== TGGT1_288400, LETM1 family protein, Toxoplasma gondii ==

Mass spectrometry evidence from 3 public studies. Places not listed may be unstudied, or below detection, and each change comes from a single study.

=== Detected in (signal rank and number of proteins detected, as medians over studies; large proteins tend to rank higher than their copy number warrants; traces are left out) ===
  tachyzoites [#950 of 4800 (2 studies, 830 to 1100)]
  cultured cells [#1400 of 2600 (1 study)]

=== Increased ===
  iron depletion (deferoxamine) vs control [Toxoplasma gondii GT1 tachyzoites purified from infected human foreskin fibroblast cultures]: 1.6× (n=3)